== Nuclear pore-enriched fraction of human DLD-1 cells carrying auxin-degradable NXT1 [1-197 of 2769] ==

NXT1 (p15) is a small partner of the mRNA export receptor NXF1 and is needed for NXF1 to engage the nuclear pore. In these DLD-1 colorectal cancer cells both NXT1 alleles carry an auxin-inducible degron, and the cells shown here were not given auxin. The fraction was prepared by detergent extraction and Empigen elution, which enriches nuclear pore complexes along with the lamina.

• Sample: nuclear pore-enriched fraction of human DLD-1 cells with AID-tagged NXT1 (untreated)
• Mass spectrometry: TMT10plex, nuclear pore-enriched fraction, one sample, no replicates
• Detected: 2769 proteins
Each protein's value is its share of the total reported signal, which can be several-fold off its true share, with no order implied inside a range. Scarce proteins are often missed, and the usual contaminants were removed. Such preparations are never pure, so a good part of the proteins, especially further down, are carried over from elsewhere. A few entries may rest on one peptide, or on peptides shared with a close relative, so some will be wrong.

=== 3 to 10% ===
LMNA (Prelamin-A/C); PLEC (Plectin).

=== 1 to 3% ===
AHNAK (Neuroblast differentiation-associated protein AHNAK); DSP (Desmoplakin); GAPDH (Glyceraldehyde-3-phosphate dehydrogenase); H4C1 (Histone H4); HNRNPA1 (Heterogeneous nuclear ribonucleoprotein A1); HNRNPL (Heterogeneous nuclear ribonucleoprotein L); LMNB1 (Lamin-B1); NONO (Non-POU domain-containing octamer-binding protein); PARP1 (Poly [ADP-ribose] polymerase 1); SFPQ (Splicing factor, proline- and glutamine-rich).

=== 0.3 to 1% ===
ALDOA (Fructose-bisphosphate aldolase A); CORO1A (Coronin-1A); CORO1C (Coronin-1C); CTTN (Src substrate cortactin); DDX17 (Probable ATP-dependent RNA helicase DDX17); DDX5 (Probable ATP-dependent RNA helicase DDX5); DEK (Protein DEK); EEF1A1 (Elongation factor 1-alpha 1); FLNA (Filamin-A); FLNB (Filamin-B).
FUS (RNA-binding protein FUS); H1-5 (Histone H1.5); HMGB1 (High mobility group protein B1); HNRNPA2B1 (Heterogeneous nuclear ribonucleoproteins A2/B1); HNRNPA3 (Heterogeneous nuclear ribonucleoprotein A3); HNRNPC (Heterogeneous nuclear ribonucleoproteins C1/C2); HNRNPU (Heterogeneous nuclear ribonucleoprotein U); LIMA1 (LIM domain and actin-binding protein 1); LMNB2 (Lamin-B2); LMO7 (LIM domain only protein 7).
MKI67 (Proliferation marker protein Ki-67); NOP56 (Nucleolar protein 56); PPIB (Peptidyl-prolyl cis-trans isomerase B); PPL (Periplakin); PRPF8 (Pre-mRNA-processing-splicing factor 8); PTBP1 (Polypyrimidine tract-binding protein 1); RANBP2 (E3 SUMO-protein ligase RanBP2); RCC2 (Protein RCC2); SEPTIN9 (Septin-9); SMC1A (Structural maintenance of chromosomes protein 1A).
SMC3 (Structural maintenance of chromosomes protein 3); SMCHD1 (Structural maintenance of chromosomes flexible hinge domain-containing protein 1); SPTAN1 (Spectrin alpha chain, non-erythrocytic 1); SPTBN1 (Spectrin beta chain, non-erythrocytic 1); SYNCRIP (Heterogeneous nuclear ribonucleoprotein Q); TPR (Nucleoprotein TPR).

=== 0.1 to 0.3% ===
ABCF1 (ATP-binding cassette sub-family F member 1); ACIN1 (Apoptotic chromatin condensation inducer in the nucleus); ACTL6A (Actin-like protein 6A); ACTR2 (Actin-related protein 2); ANXA2 (Annexin A2); ARID1A (AT-rich interactive domain-containing protein 1A); ARPC1B (Actin-related protein 2/3 complex subunit 1B); BAIAP2 (BAR/IMD domain-containing adapter protein 2); BAIAP2L1 (BAR/IMD domain-containing adapter protein 2-like 1); BAZ1A (Bromodomain adjacent to zinc finger domain protein 1A); BUB3 (Mitotic checkpoint protein BUB3); CAPZB (F-actin-capping protein subunit beta); CD2AP (CD2-associated protein); CGN (Cingulin); CHD4 (Chromodomain-helicase-DNA-binding protein 4); CKAP4 (Cytoskeleton-associated protein 4); CORO1B (Coronin-1B); CRYBG1 (Beta/gamma crystallin domain-containing protein 1).
DDX21 (Nucleolar RNA helicase 2); DDX23 (Probable ATP-dependent RNA helicase DDX23); DDX3X (ATP-dependent RNA helicase DDX3X); DHX15 (ATP-dependent RNA helicase DHX15); DHX9 (ATP-dependent RNA helicase A); DNMT1 (DNA (cytosine-5)-methyltransferase 1); DSG2 (Desmoglein-2); DYNC1H1 (Cytoplasmic dynein 1 heavy chain 1); EFTUD2 (116 kDa U5 small nuclear ribonucleoprotein component); EPRS1 (Bifunctional glutamate/proline--tRNA ligase); EWSR1 (RNA-binding protein EWS); EZR (Ezrin); FBL (rRNA 2'-O-methyltransferase fibrillarin); H1-4 (Histone H1.4); HCFC1 (Host cell factor 1); HMGB2 (High mobility group protein B2); HNRNPA0 (Heterogeneous nuclear ribonucleoprotein A0); HNRNPAB (Heterogeneous nuclear ribonucleoprotein A/B).
HNRNPK (Heterogeneous nuclear ribonucleoprotein K); HNRNPR (Heterogeneous nuclear ribonucleoprotein R); HP1BP3 (Heterochromatin protein 1-binding protein 3); HSD17B4 (Peroxisomal multifunctional enzyme type 2); HSPA5 (Endoplasmic reticulum chaperone BiP); HSPA8 (Heat shock cognate 71 kDa protein); ILF2 (Interleukin enhancer-binding factor 2); ILF3 (Interleukin enhancer-binding factor 3); JUP (Junction plakoglobin); KHDRBS1 (KH domain-containing, RNA-binding, signal transduction-associated protein 1); KTN1 (Kinectin); LAD1 (Ladinin-1); LIG3 (DNA ligase 3); LUZP1 (Leucine zipper protein 1); MACF1 (Microtubule-actin cross-linking factor 1, isoforms 1/2/3/4/5); MAP4 (Microtubule-associated protein 4); MCM2 (DNA replication licensing factor MCM2); MCM3 (DNA replication licensing factor MCM3).
MCM4 (DNA replication licensing factor MCM4); MCM5 (DNA replication licensing factor MCM5); MCM6 (DNA replication licensing factor MCM6); MCM7 (DNA replication licensing factor MCM7); MISP (Mitotic interactor and substrate of PLK1); MPRIP (Myosin phosphatase Rho-interacting protein); MTHFD1 (C-1-tetrahydrofolate synthase, cytoplasmic); MYH9 (Myosin-9); MYO1B (Unconventional myosin-Ib); MYO1C (Unconventional myosin-Ic); MYO1D (Unconventional myosin-Id); NCL (Nucleolin); NOLC1 (Nucleolar and coiled-body phosphoprotein 1); NOP58 (Nucleolar protein 58); NPM1 (Nucleophosmin); NUMA1 (Nuclear mitotic apparatus protein 1); NUP133 (Nuclear pore complex protein Nup133); NUP153 (Nuclear pore complex protein Nup153).
NUP205 (Nuclear pore complex protein Nup205); NUP214 (Nuclear pore complex protein Nup214); NUP93 (Nuclear pore complex protein Nup93); NUP98 (Nuclear pore complex protein Nup98-Nup96); PCNA (Proliferating cell nuclear antigen); PDCD11 (Protein RRP5 homolog); PDS5B (Sister chromatid cohesion protein PDS5 homolog B); PKP2 (Plakophilin-2); PRDX1 (Peroxiredoxin-1); PRKDC (DNA-dependent protein kinase catalytic subunit); PRPF19 (Pre-mRNA-processing factor 19); PRPF40A (Pre-mRNA-processing factor 40 homolog A); PSIP1 (PC4 and SFRS1-interacting protein); PSPC1 (Paraspeckle component 1); RAD50 (DNA repair protein RAD50); RAE1 (mRNA export factor RAE1); RALY (RNA-binding protein Raly); RBM14 (RNA-binding protein 14).
RBM25 (RNA-binding protein 25); RBMX (RNA-binding motif protein, X chromosome); RECQL (ATP-dependent DNA helicase Q1); RIF1 (Telomere-associated protein RIF1); RPS27A (Ubiquitin-ribosomal protein eS31 fusion protein); RUVBL1 (RuvB-like 1); SAFB (Scaffold attachment factor B1); SEPTIN2 (Septin-2); SEPTIN7 (Septin-7); SF3B1 (Splicing factor 3B subunit 1); SF3B3 (Splicing factor 3B subunit 3); SIPA1L1 (Signal-induced proliferation-associated 1-like protein 1); SMARCA5 (SWI/SNF-related matrix-associated actin-dependent regulator of chromatin subfamily A member 5); SMARCC1 (SWI/SNF complex subunit SMARCC1); SMARCC2 (SWI/SNF complex subunit SMARCC2); SNRNP200 (U5 small nuclear ribonucleoprotein 200 kDa helicase); SNRNP70 (U1 small nuclear ribonucleoprotein 70 kDa); SRRM1 (Serine/arginine repetitive matrix protein 1).
SRSF3 (Serine/arginine-rich splicing factor 3); SSRP1 (FACT complex subunit SSRP1); SUB1 (Activated RNA polymerase II transcriptional coactivator p15); SUPT16H (FACT complex subunit SPT16); SUPT6H (Transcription elongation factor SPT6); SVIL (Supervillin); TAF15 (TATA-binding protein-associated factor 2N); TCERG1 (Transcription elongation regulator 1); TCOF1 (Treacle protein); THOC2 (THO complex subunit 2); THRAP3 (Thyroid hormone receptor-associated protein 3); TJP1 (Tight junction protein 1); TJP2 (Tight junction protein 2); TOP1 (DNA topoisomerase 1); TOP2A (DNA topoisomerase 2-alpha); TOP2B (DNA topoisomerase 2-beta); TRIM28 (Transcription intermediary factor 1-beta); TUBB (Tubulin beta chain).
UACA (Uveal autoantigen with coiled-coil domains and ankyrin repeats); UBTF (Nucleolar transcription factor 1); WDR3 (WD repeat-containing protein 3); YLPM1 (YLP motif-containing protein 1); ZNF638 (Zinc finger protein 638).

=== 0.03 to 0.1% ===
ACTR3 (Actin-related protein 3); ADD1 (Alpha-adducin); ADNP (Activity-dependent neuroprotector homeobox protein); AKAP9 (A-kinase anchor protein 9); CBX5 (Chromobox protein homolog 5); CHAMP1 (Chromosome alignment-maintaining phosphoprotein 1); CRYZ (Quinone oxidoreductase); EIF2A (Eukaryotic translation initiation factor 2A); EPS8 (Epidermal growth factor receptor kinase substrate 8); EVPL (Envoplakin).
GPRC5A (Retinoic acid-induced protein 3); HEATR1 (HEAT repeat-containing protein 1); MDH2 (Malate dehydrogenase, mitochondrial); MYH10 (Myosin-10); PBRM1 (Protein polybromo-1); POLR1A (DNA-directed RNA polymerase I subunit RPA1); SF3B2 (Splicing factor 3B subunit 2); TBL3 (Transducin beta-like protein 3).

Besides lamins, plectin and hnRNPs, histones H4 and H1.5 rank high, indicating that chromatin is carried into this fraction. TPR and RANBP2 are the most prominent nucleoporins.